Title: B4E1J8 – cDNA FLJ56285, highly similar to ADP-ribosylation factor-like protein 8B, Homo sapiens

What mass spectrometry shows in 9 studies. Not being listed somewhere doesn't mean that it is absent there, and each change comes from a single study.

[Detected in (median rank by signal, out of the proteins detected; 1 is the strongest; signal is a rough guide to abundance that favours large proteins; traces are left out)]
craniopharyngioma | #440 of 5300 (1 study)
hTERT-BJ-5ta fibroblasts | #680 of 2300 (1 study)
coronary artery smooth muscle cells | #1000 of 3600 (2 studies, 640 to 1400)
T2 cells | #1800 of 4700 (1 study)
KCNR cells | #2500 of 8700 (1 study)
Mast97 cells | #2800 of 8700 (1 study)
MAST109 cells | #2900 of 8700 (1 study)
SEM cells | #3400 of 8100 (1 study)
blood platelets | #2600 of 4100 (1 study)

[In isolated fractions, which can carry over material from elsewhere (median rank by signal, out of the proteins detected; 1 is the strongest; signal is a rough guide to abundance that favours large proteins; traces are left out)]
monocyte-derived macrophages, cell surface | #220 of 890 (1 study)